Phosphorylation sites in Saccharomyces cerevisiae under nocodazole mitotic arrest compared with early S-phase (1 to 245 of 490)

Yeast cells arrested in G1 with alpha factor were released either into fresh medium for 30 minutes (early S-phase) or into nocodazole for 90 minutes, which blocks spindle formation and holds cells in mitosis before anaphase. Phosphopeptides were enriched on iron-NTA and quantified with isobaric tags.

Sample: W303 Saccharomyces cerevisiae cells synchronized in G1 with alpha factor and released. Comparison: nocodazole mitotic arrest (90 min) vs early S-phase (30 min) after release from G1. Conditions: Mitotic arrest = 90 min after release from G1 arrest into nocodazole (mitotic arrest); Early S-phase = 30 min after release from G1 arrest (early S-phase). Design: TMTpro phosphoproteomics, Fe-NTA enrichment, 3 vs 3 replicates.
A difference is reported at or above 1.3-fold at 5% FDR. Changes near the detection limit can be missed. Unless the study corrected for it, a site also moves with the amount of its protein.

Of 3906 phosphorylation sites tested, 277 were higher and 213 lower in “Mitotic arrest” than in “Early S-phase”.

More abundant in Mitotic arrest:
YRA1 S8 [Q12159]: 10-fold, 3/3 agree; NUP60 S89 [P39705]: 9.4-fold, 3/3 agree; NDD1 T277 [Q08887]: 6.7-fold, 3/3 agree; MED4 T259 [Q12343]: 6-fold, 3/3 agree; SNG1 T91 [P46950]: 5.4-fold, 3/3 agree; PDS1 S251 [P40316]: 4.6-fold, 3/3 agree; DIG1 S15 [Q03063]: 4.6-fold, 3/3 agree; IES2 S176 [P40154]: 4.4-fold, 3/3 agree; SWI5 S702 [P08153]: 4.4-fold, 3/3 agree; NHP6A T47 [P11632]: 4.3-fold, 3/3 agree; SWI5 S376 [P08153]: 4.3-fold, 3/3 agree; BUD3 S1603 [P25558]: 4.3-fold, 3/3 agree; POL12 S81 [P38121]: 4.2-fold, 3/3 agree; NET1 S252 [P47035]: 3.9-fold, 3/3 agree; CUE5 T367 [Q08412]: 3.9-fold, 3/3 agree; SLK19 S72 [Q08581]: 3.8-fold, 3/3 agree; SWI5 T339 [P08153]: 3.8-fold, 3/3 agree; NUP1 T344 [P20676]: 3.8-fold, 3/3 agree; RPN13 S153 [O13563]: 3.6-fold, 3/3 agree; NUP60 S473 [P39705]: 3.5-fold, 3/3 agree; ACE2 S428 [P21192]: 3.5-fold, 3/3 agree; NET1 S1032 [P47035]: 3.5-fold, 3/3 agree; BOP3 S231 [P53958]: 3.4-fold, 3/3 agree; TEL1 T2023 [P38110]: 3.4-fold, 3/3 agree; HER1 T215 [Q12276]: 3.4-fold, 3/3 agree; SNG1 S51 [P46950]: 3.3-fold, 3/3 agree.
LRS4 T120 [Q04087]: 3.3-fold, 3/3 agree; RAD9 T125 [P14737]: 3.2-fold, 3/3 agree; SML1 S75 [Q04964]: 3.2-fold, 3/3 agree; NET1 T212 [P47035]: 3.2-fold, 3/3 agree; CSA1 S216 [Q06616]: 3.1-fold, 3/3 agree; BUD3 S904 [P25558]: 3.1-fold, 3/3 agree; ALY2 T777 [P47029]: 3.1-fold, 3/3 agree; NUP60 S152 [P39705]: 3.1-fold, 3/3 agree; BOI2 S563 [P39969]: 3.1-fold, 3/3 agree; ALK1 S303 [P43633]: 3.1-fold, 3/3 agree; SLK19 T265 [Q08581]: 3.1-fold, 3/3 agree; YHP1 T139 [Q04116]: 3-fold, 3/3 agree; NET1 T1042 [P47035]: 3-fold, 3/3 agree; IVY1 T424 [Q04934]: 3-fold, 3/3 agree; KEL1 S748 [P38853]: 2.9-fold, 3/3 agree; NDD1 T265 [Q08887]: 2.9-fold, 3/3 agree; PAL1 T218 [Q05518]: 2.9-fold, 3/3 agree; DDR48 S366 [P18899]: 2.8-fold, 3/3 agree; SML1 S92 [Q04964]: 2.8-fold, 3/3 agree; APC9 T35 [Q12107]: 2.8-fold, 3/3 agree; RPC37 T18 [P36121]: 2.7-fold, 3/3 agree; SNQ2 S86 [P32568]: 2.7-fold, 3/3 agree; NRM1 T231 [P53718]: 2.7-fold, 3/3 agree; NET1 T1017 [P47035]: 2.7-fold, 3/3 agree; PSH1 T382 [Q12161]: 2.7-fold, 3/3 agree; NET1 T676 [P47035]: 2.7-fold, 3/3 agree.
STE20 S497 [Q03497]: 2.7-fold, 3/3 agree; TDA11 S267 [P38854]: 2.6-fold, 3/3 agree; NHP6B T53 [P11633]: 2.6-fold, 3/3 agree; BUD13 S140 [P46947]: 2.6-fold, 3/3 agree; RTT103 S297 [Q05543]: 2.6-fold, 3/3 agree; MED4 S242 [Q12343]: 2.6-fold, 3/3 agree; NDD1 T332 [Q08887]: 2.6-fold, 3/3 agree; SFG1 T45 [Q12507]: 2.6-fold, 3/3 agree; SWI5 S522 [P08153]: 2.5-fold, 3/3 agree; HSL1 T1210 [P34244]: 2.5-fold, 3/3 agree; SEG1 T675 [Q04279]: 2.5-fold, 3/3 agree; ACE2 S88 [P21192]: 2.5-fold, 3/3 agree; FIN1 S88 [Q03898]: 2.5-fold, 3/3 agree; GFA1 T334 [P14742]: 2.5-fold, 3/3 agree; FIN1 S36 [Q03898]: 2.4-fold, 3/3 agree; CUE5 T384 [Q08412]: 2.4-fold, 3/3 agree; FIR1 T360 [P40020]: 2.4-fold, 3/3 agree; SNQ2 T53 [P32568]: 2.4-fold, 3/3 agree; SNQ2 S41 [P32568]: 2.4-fold, 3/3 agree; SGO1 S482 [Q08490]: 2.4-fold, 3/3 agree; FIN1 T68 [Q03898]: 2.3-fold, 3/3 agree; ACE2 T422 [P21192]: 2.3-fold, 3/3 agree; YOR1 S24 [P53049]: 2.3-fold, 3/3 agree; DIG1 S126 [Q03063]: 2.3-fold, 3/3 agree; SRX1 T112 [P36077]: 2.3-fold, 3/3 agree; BOP3 S216 [P53958]: 2.3-fold, 3/3 agree.
ACE2 S303 [P21192]: 2.2-fold, 3/3 agree; SIR4 S692 [P11978]: 2.2-fold, 3/3 agree; SML1 S87 [Q04964]: 2.2-fold, 3/3 agree; NUP60 S171 [P39705]: 2.2-fold, 3/3 agree; MSB1 S33 [P21339]: 2.2-fold, 3/3 agree; NDD1 S254 [Q08887]: 2.2-fold, 3/3 agree; SRC1 S99 [Q03707]: 2.1-fold, 3/3 agree; SEG1 S898 [Q04279]: 2.1-fold, 3/3 agree; NUP1 S356 [P20676]: 2.1-fold, 3/3 agree; NDD1 S553 [Q08887]: 2.1-fold, 3/3 agree; RTT105 T36 [P40063]: 2.1-fold, 3/3 agree; GIP4 S520 [P39732]: 2.1-fold, 3/3 agree; LGE1 S92 [Q02796]: 2.1-fold, 3/3 agree; DDR48 S248 [P18899]: 2-fold, 3/3 agree; HTB1 T129 [P02293]: 2-fold, 3/3 agree; NET1 S447 [P47035]: 2-fold, 3/3 agree; BLM10 S29 [P43583]: 2-fold, 3/3 agree; CBF1 S19 [P17106]: 2-fold, 3/3 agree; VAC7 S494 [P53950]: 2-fold, 3/3 agree; CDC14 S429 [Q00684]: 2-fold, 3/3 agree; SPC29 S187 [P33419]: 2-fold, 3/3 agree; YOR1 S18 [P53049]: 1.9-fold, 3/3 agree; STF2 S28 [P16965]: 1.9-fold, 3/3 agree; ACE2 S392 [P21192]: 1.9-fold, 3/3 agree; SEG1 S100 [Q04279]: 1.9-fold, 3/3 agree; DUS3 T23 [Q06053]: 1.9-fold, 3/3 agree.
SPC29 T240 [P33419]: 1.9-fold, 3/3 agree; TDA11 T236 [P38854]: 1.9-fold, 3/3 agree; PAR32 S284 [Q12515]: 1.9-fold, 3/3 agree; SEG1 S645 [Q04279]: 1.9-fold, 3/3 agree; GCS1 S157 [P35197]: 1.9-fold, 3/3 agree; ACE2 S390 [P21192]: 1.9-fold, 3/3 agree; STM1 T77 [P39015]: 1.9-fold, 3/3 agree; MSO1 T174 [P53604]: 1.9-fold, 3/3 agree; SIR4 T514 [P11978]: 1.9-fold, 3/3 agree; YGR035C S17 [P53222]: 1.9-fold, 3/3 agree; NUP60 S222 [P39705]: 1.9-fold, 3/3 agree; SEG2 S973 [P34250]: 1.8-fold, 3/3 agree; NUP60 S162 [P39705]: 1.8-fold, 3/3 agree; SPO12 S118 [P17123]: 1.8-fold, 3/3 agree; HSP12 S24 [P22943]: 1.8-fold, 3/3 agree; SEG1 S903 [Q04279]: 1.8-fold, 3/3 agree; SSD1 S183 [P24276]: 1.8-fold, 3/3 agree; DDR48 S180 [P18899]: 1.8-fold, 3/3 agree; SKG3 S709 [Q06315]: 1.8-fold, 3/3 agree.

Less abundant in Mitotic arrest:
GIC2 S337 [Q06648]: 5.8-fold, 3/3 agree; MSA1 S167 [Q08471]: 5.1-fold, 3/3 agree; NOP16 S176 [P40007]: 3.9-fold, 3/3 agree; HCM1 T479 [P25364]: 3.4-fold, 3/3 agree; ADF1 S58 [Q2V2Q1]: 3.4-fold, 3/3 agree; SPA2 S1223 [P23201]: 3.2-fold, 3/3 agree; GIC2 S198 [Q06648]: 3.2-fold, 3/3 agree; BUD14 S97 [P27637]: 3-fold, 3/3 agree; NOP4 T657 [P37838]: 2.9-fold, 3/3 agree; SHE1 S165 [P38200]: 2.9-fold, 3/3 agree; YOX1 S302 [P34161]: 2.8-fold, 3/3 agree; PHD1 S305 [P36093]: 2.8-fold, 3/3 agree; SHE3 S348 [P38272]: 2.8-fold, 3/3 agree; LRE1 S356 [P25579]: 2.7-fold, 3/3 agree; BNI4 S556 [P53858]: 2.7-fold, 3/3 agree.
HPC2 S388 [Q01448]: 2.7-fold, 3/3 agree; RPG1 S598 [P38249]: 2.6-fold, 3/3 agree; MRH1 T295 [Q12117]: 2.6-fold, 3/3 agree; NUP60 S480 [P39705]: 2.6-fold, 3/3 agree; YOX1 S58 [P34161]: 2.6-fold, 3/3 agree; NVJ1 T251 [P38881]: 2.6-fold, 3/3 agree; GCS1 T161 [P35197]: 2.6-fold, 3/3 agree; SLD2 S100 [P34252]: 2.5-fold, 3/3 agree; AIM3 S608 [P38266]: 2.5-fold, 3/3 agree; MSA2 S244 [P36157]: 2.5-fold, 3/3 agree; NOP13 S331 [P53883]: 2.5-fold, 3/3 agree; SVL3 T452 [Q03088]: 2.5-fold, 3/3 agree; YOX1 S344 [P34161]: 2.5-fold, 3/3 agree; YOX1 S358 [P34161]: 2.5-fold, 3/3 agree; MRC1 T242 [P25588]: 2.5-fold, 3/3 agree.
GIC2 S88 [Q06648]: 2.4-fold, 3/3 agree; NET1 S439 [P47035]: 2.4-fold, 3/3 agree; SPO24 S63 [Q3E752]: 2.4-fold, 3/3 agree; GIN4 S406 [Q12263]: 2.4-fold, 3/3 agree; YOX1 S35 [P34161]: 2.3-fold, 3/3 agree; TAO3 S2314 [P40468]: 2.3-fold, 3/3 agree; RPL24B T52 [P24000]: 2.3-fold, 3/3 agree; FYV8 T167 [P46949]: 2.3-fold, 3/3 agree; SHE3 S361 [P38272]: 2.3-fold, 3/3 agree; ACE2 S764 [P21192]: 2.2-fold, 3/3 agree; GIC2 T320 [Q06648]: 2.2-fold, 3/3 agree; GLT1 S1570 [Q12680]: 2.2-fold, 3/3 agree; MSA1 T84 [Q08471]: 2.2-fold, 3/3 agree; EDE1 T1307 [P34216]: 2.2-fold, 2/2 agree; BOI1 S564 [P38041]: 2.1-fold, 3/3 agree.
AFR1 S472 [P33304]: 2.1-fold, 3/3 agree; GIC2 S217 [Q06648]: 2.1-fold, 3/3 agree; STM1 S41 [P39015]: 2.1-fold, 3/3 agree; VHS2 S32 [P40463]: 2.1-fold, 3/3 agree; HCM1 S453 [P25364]: 2.1-fold, 3/3 agree; GIC2 S219 [Q06648]: 2.1-fold, 3/3 agree; DAM1 S257 [P53267]: 2.1-fold, 3/3 agree; LSB3 T384 [P43603]: 2-fold, 3/3 agree; GIC2 S213 [Q06648]: 2-fold, 3/3 agree; DAM1 S292 [P53267]: 2-fold, 3/3 agree; ICS2 S172 [P38284]: 2-fold, 3/3 agree; AXL2 S605 [P38928]: 1.9-fold, 3/3 agree; YJR056C S223 [P47115]: 1.9-fold, 3/3 agree; SKO1 S94 [Q02100]: 1.9-fold, 3/3 agree; TAF12 S494 [Q03761]: 1.9-fold, 3/3 agree.
TY1A-DR2 T421 [Q03964]: 1.9-fold, 3/3 agree; SLI15 S166 [P38283]: 1.9-fold, 3/3 agree; ENT3 T228 [P47160]: 1.9-fold, 3/3 agree; YOX1 S61 [P34161]: 1.9-fold, 3/3 agree; AFR1 S526 [P33304]: 1.9-fold, 3/3 agree; YGR210C T361 [P42942]: 1.9-fold, 3/3 agree; PRM5 S276 [P40476]: 1.9-fold, 3/3 agree; SIC1 S191 [P38634]: 1.9-fold, 3/3 agree; PAT1 S755 [P25644]: 1.9-fold, 3/3 agree; SLD2 T84 [P34252]: 1.8-fold, 3/3 agree; PRM5 S215 [P40476]: 1.8-fold, 3/3 agree; HAL1 S242 [Q01766]: 1.8-fold, 3/3 agree; ENT3 T226 [P47160]: 1.8-fold, 3/3 agree; YMR124W S575 [P39523]: 1.8-fold, 3/3 agree; TYE7 T237 [P33122]: 1.8-fold, 3/3 agree.
BUD21 S65 [Q08492]: 1.8-fold, 3/3 agree; TCB1 S1135 [Q12466]: 1.8-fold, 3/3 agree; SLI15 S437 [P38283]: 1.8-fold, 3/3 agree; TIF4632 T196 [P39936]: 1.7-fold, 3/3 agree; TIF4632 T189 [P39936]: 1.7-fold, 3/3 agree; TSR1 S673 [Q07381]: 1.7-fold, 3/3 agree; POL1 S170 [P13382]: 1.7-fold, 3/3 agree; YOX1 S184 [P34161]: 1.7-fold, 3/3 agree; PXR1 S159 [P53335]: 1.7-fold, 3/3 agree; TY1A-LR4 T375 [P0C2I8]: 1.7-fold, 3/3 agree; TY1A-DR2 T375 [Q03964]: 1.7-fold, 3/3 agree; GIC2 S360 [Q06648]: 1.7-fold, 3/3 agree; MET4 S549 [P32389]: 1.7-fold, 3/3 agree; BNI4 T769 [P53858]: 1.7-fold, 3/3 agree; RPA14 S121 [P50106]: 1.7-fold, 3/3 agree.
MRX1 S562 [P40050]: 1.7-fold, 3/3 agree; YHR097C T37 [P38809]: 1.7-fold, 3/3 agree; LRE1 S103 [P25579]: 1.7-fold, 3/3 agree; SHE3 T324 [P38272]: 1.7-fold, 3/3 agree; YER158C S28 [P40095]: 1.7-fold, 3/3 agree; YNL050C S55 [P53952]: 1.7-fold, 3/3 agree; CYC3 S80 [P06182]: 1.7-fold, 3/3 agree; MSA1 S54 [Q08471]: 1.7-fold, 3/3 agree; SKG6 T169 [P32900]: 1.7-fold, 3/3 agree; PPQ1 S195 [P32945]: 1.7-fold, 3/3 agree; TCO89 S287 [Q08921]: 1.6-fold, 3/3 agree; STE2 S315 [D6VTK4]: 1.6-fold, 3/3 agree; NOP4 S247 [P37838]: 1.6-fold, 3/3 agree; YOX1 T303 [P34161]: 1.6-fold, 3/3 agree; SIC1 T173 [P38634]: 1.6-fold, 3/3 agree.
GDS1 S423 [P41913]: 1.6-fold, 3/3 agree; LEO1 S358 [P38439]: 1.6-fold, 3/3 agree; MSC3 T573 [Q05812]: 1.6-fold, 3/3 agree; ICS2 S145 [P38284]: 1.6-fold, 3/3 agree; MND2 S293 [P40577]: 1.6-fold, 3/3 agree; NUP1 S252 [P20676]: 1.6-fold, 3/3 agree; GIC2 S345 [Q06648]: 1.6-fold, 3/3 agree; ABP1 S389 [P15891]: 1.6-fold, 3/3 agree; GDS1 S421 [P41913]: 1.6-fold, 3/3 agree; TIF3 S364 [P34167]: 1.6-fold, 3/3 agree; TAF4 S80 [P50105]: 1.6-fold, 3/3 agree; SIC1 S201 [P38634]: 1.6-fold, 3/3 agree; TAF14 S169 [P35189]: 1.6-fold, 3/3 agree; PAN1 S1003 [P32521]: 1.6-fold, 3/3 agree; AIM21 S256 [P40563]: 1.5-fold, 3/3 agree.
DPP1 S285 [Q05521]: 1.5-fold, 3/3 agree; PCT1 S346 [P13259]: 1.5-fold, 3/3 agree.

Sites higher in mitotic arrest include ones on NET1, NDD1, securin (PDS1), SWI5, ACE2 and the monopolin subunit LRS4, all proteins with roles in G2/M or mitosis. Lower sites include ones on GIC2, YOX1, MSA1 and SLD2, regulators of bud emergence, G1/S transcription and replication initiation. Site levels are not adjusted for protein abundance, so increases on SWI5, SNG1 and SML1 partly track higher protein levels.